== Neurospora crassa NCU00457 – Translation initiation factor 4B [Q7RXY7] ==

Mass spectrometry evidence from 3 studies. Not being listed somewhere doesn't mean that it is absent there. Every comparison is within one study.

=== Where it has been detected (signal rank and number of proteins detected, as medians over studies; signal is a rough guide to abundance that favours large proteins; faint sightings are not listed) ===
• mycelium: no. 260 of 3600 (1 study)
• cultured cells: no. 370 of 3200 (2 studies, 220 to 520)
• conidia: no. 400 of 3600 (1 study)